## NUTF2, Nuclear transport factor 2 in Macaca fascicularis

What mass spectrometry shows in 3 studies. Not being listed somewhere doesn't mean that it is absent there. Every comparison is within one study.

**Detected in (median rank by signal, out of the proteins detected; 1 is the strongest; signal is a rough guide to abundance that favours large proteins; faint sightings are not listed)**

  liver; rank 910 of 4300 (1 study)
  spinal cord; rank 1400 of 5200 (1 study)
  cerebral cortex; rank 1500 of 5300 (1 study)

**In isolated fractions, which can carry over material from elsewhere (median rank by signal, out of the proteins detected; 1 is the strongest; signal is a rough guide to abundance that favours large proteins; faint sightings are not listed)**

  cerebral cortex, synaptosomes; rank 730 of 7900 (1 study)